TG 56:5

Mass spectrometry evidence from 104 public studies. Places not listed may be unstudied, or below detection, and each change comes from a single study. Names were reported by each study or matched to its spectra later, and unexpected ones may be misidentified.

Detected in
- blood plasma (Homo sapiens)	15 studies
- liver (Mus musculus)	8 studies
- blood serum (Homo sapiens)	6 studies
- blood plasma (Mus musculus)	5 studies
- cerebral cortex (Mus musculus)	4 studies
- subcutaneous adipose tissue (Homo sapiens)	3 studies
- feces (Homo sapiens)	3 studies
- heart (Mus musculus)	3 studies
- sciatic nerve (Mus musculus)	3 studies
- blood plasma (Rattus norvegicus)	3 studies
- breast cancer cell lines (Homo sapiens)	2 studies
- kidney cancer cell lines (Homo sapiens)	2 studies
- liver cancer cell lines (Homo sapiens)	2 studies
- prostate cancer cell lines (Homo sapiens)	2 studies
- stomach cancer cell lines (Homo sapiens)	2 studies
- thyroid cancer cells (Homo sapiens)	2 studies
- urinary tract cancer cells (Homo sapiens)	2 studies
- visceral adipose tissue (Homo sapiens)	2 studies
- Huh-7 Lok cells (Homo sapiens)	2 studies
- liver (Homo sapiens)	2 studies
- cecal contents (Mus musculus)	2 studies
- peritoneal macrophages (Mus musculus)	2 studies
- bone marrow-derived macrophages (Mus musculus)	2 studies
- kidney (Mus musculus)	2 studies
- retina (Mus musculus)	2 studies
- skeletal muscle (Mus musculus)	2 studies
- basal ganglia (Mus musculus)	2 studies
- cerebellum (Mus musculus)	2 studies
- hippocampus (Mus musculus)	2 studies
- hypothalamus (Mus musculus)	2 studies
- medulla (Mus musculus)	2 studies
- midbrain (Mus musculus)	2 studies
- olfactory bulb (Mus musculus)	2 studies
- pons (Mus musculus)	2 studies
- thalamus (Mus musculus)	2 studies
- lung airways (Mus musculus)	2 studies
- blood serum (Mus musculus)	2 studies
- feces (microbial community with Homo sapiens)	2 studies
- eggs (Aedes albopictus)	1 study
- seed (Arabidopsis thaliana)	1 study
- blood plasma (Bos taurus)	1 study
- follicular fluid (Bos taurus)	1 study
- duodenum (Canis lupus familiaris)	1 study
- ileum (Canis lupus familiaris)	1 study
- blood plasma (Canis lupus familiaris)	1 study
- autonomic ganglia cancer cell lines (Homo sapiens)	1 study
- biliary tract cancer cell lines (Homo sapiens)	1 study
- bone cancer cell lines (Homo sapiens)	1 study
- central nervous system cancer cell lines (Homo sapiens)	1 study
- endometrium cancer cell lines (Homo sapiens)	1 study
- haematopoietic and lymphoid cancer cell lines (Homo sapiens)	1 study
- large intestine cancer cell lines (Homo sapiens)	1 study
- lung cancer cell lines (Homo sapiens)	1 study
- esophagus cancer cell lines (Homo sapiens)	1 study
- ovary cancer cell lines (Homo sapiens)	1 study
- pancreas cancer cell lines (Homo sapiens)	1 study
- pleura cancer cell lines (Homo sapiens)	1 study
- salivary gland cancer cell lines (Homo sapiens)	1 study
- skin cancer cell lines (Homo sapiens)	1 study
- soft tissue cancer cell lines (Homo sapiens)	1 study
- upper aerodigestive tract cancer cell lines (Homo sapiens)	1 study
- MDA-MB-468 cells (Homo sapiens)	1 study
- adipocytes (Homo sapiens)	1 study
- Huh7 cells (Homo sapiens)	1 study
- GSC 8-11 cells (Homo sapiens)	1 study
- pancreatic cyst fluid (Homo sapiens)	1 study
- skeletal muscle (Homo sapiens)	1 study
- muscle (Homo sapiens)	1 study
- AML cell lines (Homo sapiens)	1 study
- B-cell ALL cell lines (Homo sapiens)	1 study
- B-cell lymphoma cell lines (Homo sapiens)	1 study
- CML cell lines (Homo sapiens)	1 study
- Ewing sarcoma cell lines (Homo sapiens)	1 study
- T-cell ALL cell lines (Homo sapiens)	1 study
- T-cell lymphoma cell lines (Homo sapiens)	1 study
- bile duct cancer cell lines (Homo sapiens)	1 study
- chondrosarcoma cell lines (Homo sapiens)	1 study
- colorectal cancer cell lines (Homo sapiens)	1 study
- endometrial cancer cell lines (Homo sapiens)	1 study
- esophageal cancer cell lines (Homo sapiens)	1 study
- giant cell tumor cells (Homo sapiens)	1 study
- glioma cells (Homo sapiens)	1 study
- other leukemia cell lines (Homo sapiens)	1 study
- NSCLC cell lines (Homo sapiens)	1 study
- small cell lung cancer cells (Homo sapiens)	1 study
- Burkitt lymphoma cell lines (Homo sapiens)	1 study
- diffuse large B-cell lymphoma cell lines (Homo sapiens)	1 study
- Hodgkin lymphoma cell lines (Homo sapiens)	1 study
- medulloblastoma cell lines (Homo sapiens)	1 study
- melanoma cell lines (Homo sapiens)	1 study
- mesothelioma cell lines (Homo sapiens)	1 study
- multiple myeloma cells (Homo sapiens)	1 study
- neuroblastoma cell lines (Homo sapiens)	1 study
- osteosarcoma cell lines (Homo sapiens)	1 study
- ovarian cancer cell lines (Homo sapiens)	1 study
- pancreatic cancer cell lines (Homo sapiens)	1 study
- soft tissue sarcoma cells (Homo sapiens)	1 study
- upper aerodigestive cancer cells (Homo sapiens)	1 study
- K562 cells (Homo sapiens)	1 study
- tongue (Homo sapiens)	1 study
- BT-549 cells (Homo sapiens)	1 study
- CD4+ T cells (Homo sapiens)	1 study
- breast milk (Homo sapiens)	1 study
- prostate (Homo sapiens)	1 study
- 22Rv1 cells (Homo sapiens)	1 study
- BE(2) cells (Homo sapiens)	1 study
- CHLA-122 cells (Homo sapiens)	1 study
- CHLA-15 cells (Homo sapiens)	1 study
- hepatocytes (Homo sapiens)	1 study
- HCT116 cells (Homo sapiens)	1 study
- brain organoids (Homo sapiens)	1 study
- stool (Homo sapiens)	1 study
- thyroid (Homo sapiens)	1 study
- hippocampus (Homo sapiens)	1 study
- aortic valve (Homo sapiens)	1 study
- frontal cortex (Homo sapiens)	1 study
- Hep3B cells (Homo sapiens)	1 study
- A549 cells (Homo sapiens)	1 study
- juvenile whole animal (Metacarcinus magister)	1 study
- proximal small intestine (Mus musculus)	1 study
- distal small intestine (Mus musculus)	1 study
- dorsal root ganglion (Mus musculus)	1 study
- macrophages (Mus musculus)	1 study
- epididymal adipose tissue (Mus musculus)	1 study
- cecum (Mus musculus)	1 study
- cecum (Mus musculus with Bacteroides thetaiotaomicron)	1 study
- blood serum (Mus musculus with Toxoplasma gondii)	1 study
- inguinal adipose tissue (Mus musculus)	1 study
- perigonadal adipose tissue (Mus musculus)	1 study
- MC38 tumor (Mus musculus)	1 study
- visceral adipose tissue (Mus musculus)	1 study
- feces (Mus musculus)	1 study
- CD4+ T cells (Mus musculus)	1 study
- portal vein plasma (Mus musculus)	1 study
- supraspinatus muscle (Rattus norvegicus)	1 study
- distal colon (Rattus norvegicus)	1 study
- colon (Rattus norvegicus)	1 study
- intestinal neoplasm (Rattus norvegicus)	1 study
- liver (Rattus norvegicus)	1 study
- fruit (Solanum lycopersicum)	1 study

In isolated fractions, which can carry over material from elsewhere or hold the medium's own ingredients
- corpus luteum, lipid droplets (Bos taurus)	1 study
- blood plasma, HDL (Homo sapiens)	1 study
- frontal cortex, extracellular vesicles (Homo sapiens)	1 study

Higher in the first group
- 20% FBS vs 10% FBS [human A549 lung adenocarcinoma cells]: 2.8-fold (n=6)
- db/db diabetic vs db/m control [blood plasma of mice]: 1.7-fold (n=5)
- diet reversal to 10% fat vs continued high-fat diet, at 24 weeks [blood plasma of male C57BL/6 mice]: 1.7-fold (n=8)
- diet reversal to 10% fat vs continued high-fat diet, both with streptozotocin, at 24 weeks [blood plasma of male C57BL/6 mice]: 2.2-fold (n=9)
- 2 h vs 0 h after gamma-linolenic acid fat meal [blood plasma of healthy adult humans]: 1.8-fold (n=22)
- isoproterenol-induced myocardial ischemia vs control [plasma of male Sprague-Dawley rats]: 1.8-fold (n=6)
- after meal vs before meal, control low-fat diet [blood plasma of rats fed a low-fat control diet]: 1.8-fold (n=10)
- high-fat diet vs low-fat control diet, before meal [blood plasma of rats fed a high-fat diet vs blood plasma of rats fed a low-fat control diet]: 2.4-fold (n=10)
- PTEN, TP53, CDKN2A and CDKN2B knockout vs wild type, both 1 month old [human iPSC-derived brain organoids]: 2.2-fold (n=5)
- PTEN and TP53 knockout vs wild type, both 4 months old [human iPSC-derived brain organoids]: 3.7-fold (n=5)
- PTEN, TP53, CDKN2A and CDKN2B knockout vs wild type, both 4 months old [human iPSC-derived brain organoids]: 2.9-fold (n=5)
- eleostearic acid (25 µM, 8 h) vs vehicle, both with non-targeting siRNA [human BT-549 breast cancer cells]: 1.6-fold (n=3)
- eleostearic acid (25 µM, 8 h) vs vehicle, both with ACSL1 siRNA [human BT-549 breast cancer cells]: 1.5-fold (n=3)
- high-fat diet vs control diet, at 16 weeks [dorsal root ganglia of male C57BL/6 mice]: 5.1-fold (n=10)
- high-fat diet vs control diet, at 24 weeks [dorsal root ganglia of male C57BL/6 mice]: 4.4-fold (n=10)
- vegan diet vs omnivore diet [stool of healthy adult volunteers]: 1.9-fold (n=8)
- outer layer of 3D spheroid vs 2D monolayer [human HCT 116 colon carcinoma cells]: 14-fold (n=4)
- oleic acid (24 h) vs basal medium, in wild-type PNPLA3 cells [human Hep3B cells expressing wild-type PNPLA3]: 2.3-fold (n=12)
- oleic acid (24 h) vs basal medium, in PNPLA3(I148M) cells [human Hep3B cells expressing PNPLA3(I148M)]: 2-fold (n=12)
- 1000 nM methotrexate (24 h) vs vehicle [human K562 cells]: 2.5-fold (n=10)
- maternal high-fat diet vs maternal control diet, offspring on control diet [liver of adult male C57BL/6 mice]: 8.2-fold (n=5)
- high-fat diet for mother and offspring vs control diet for both [liver of adult male C57BL/6 mice]: 9.4-fold (n=4)
- 60 days after rotator cuff tear vs before tear [left supraspinatus muscle of rats]: 2.8-fold (n=5)

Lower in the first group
- high-fat diet vs control diet, at 16 weeks [blood plasma of male C57BL/6 mice]: 2-fold (n=10)
- 3 months after delivery vs at delivery [breast milk of lactating women]: 2.3-fold (n=44)
- fish oil vs control [colon of rats]: 2.4-fold (n=3)
- fish oil vs no fish oil, both with AOM [colon of rats]: 2-fold (n=3)
- diet reversal to 10% fat vs continued high-fat diet, at 24 weeks [dorsal root ganglia of male C57BL/6 mice]: 2.6-fold (n=10)
- diet reversal to 10% fat vs continued high-fat diet, both with streptozotocin, at 24 weeks [dorsal root ganglia of male C57BL/6 mice]: 3-fold (n=10)
- exclusive enteral nutrition diet vs omnivore diet [stool of healthy adult volunteers]: 2.6-fold (n=10)
- macrophage Hif1a knockout vs wild type, maternal high-fat diet and control diet for offspring [liver of adult male C57BL/6 mice]: 9.8-fold (n=5)
- trans-fatty-acid vs cis-fatty-acid high-fat diet [liver of Ldlr-/- mice]: 1.8-fold (n=10)
- house dust mite sensitization vs saline, filtered air [microdissected lung airways of adult male BALB/c mice]: 1.6-fold (n=8)

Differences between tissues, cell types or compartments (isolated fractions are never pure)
- hippocampus vs cerebral cortex [brain regions of 92-week-old wild-type C57BL/6N mice]: 1.6-fold higher (n=16)